## MRI1 (Methylthioribose-1-phosphate isomerase), Sus scrofa

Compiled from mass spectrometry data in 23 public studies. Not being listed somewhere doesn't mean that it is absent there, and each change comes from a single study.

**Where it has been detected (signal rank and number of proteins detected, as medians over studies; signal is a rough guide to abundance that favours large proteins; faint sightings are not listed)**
- pituitary gland [rank 840 of 6400 (1 study)]
- longissimus dorsi muscle [rank 800 of 5100 (1 study)]
- skeletal muscle [rank 820 of 3000 (1 study)]
- small intestine submucosa [rank 610 of 1300 (1 study)]
- right ventricle [rank 1200 of 5000 (1 study)]
- left atrium [rank 1300 of 5200 (1 study)]
- lung [rank 1300 of 4600 (1 study)]
- pancreas [rank 1500 of 6500 (2 studies, 1000 to 2000)]
- right atrium [rank 1400 of 5200 (1 study)]
- left ventricle [rank 1400 of 5000 (1 study)]
- heart [rank 740 of 1400 (1 study)]
- heart [rank 1000 of 2400 (1 study)]
- lung [rank 1400 of 4200 (2 studies)]
- kidney [rank 1300 of 3300 (1 study)]
- pancreatic ductal organoids [rank 2100 of 8300 (1 study)]
- artery [rank 1100 of 2100 (1 study)]
- vocal fold [rank 990 of 1600 (1 study)]
- heart left ventricle [rank 1500 of 3500 (1 study)]
- duodenum [rank 1600 of 3500 (1 study)]
- liver [rank 2000 of 5600 (1 study)]
- peripheral blood mononuclear cells [rank 1400 of 2800 (1 study)]
- airway leukocytes [rank 1400 of 2400 (1 study)]
- caudate nucleus [rank 2100 of 5100 (1 study)]
- stomach pylorus [rank 1600 of 3000 (1 study)]
- lung lower lobe [rank 1700 of 3200 (1 study)]
- endometrium [rank 2200 of 5100 (1 study)]
- cecum [rank 1800 of 3500 (1 study)]
- jejunum [rank 1900 of 3500 (1 study)]
- lung upper lobe [rank 1800 of 2900 (1 study)]
- ileum [rank 1900 of 3300 (1 study)]
- cerebral cortex [rank 2400 of 4600 (1 study)]
- anterior pituitary cells [rank 3300 of 6400 (1 study)]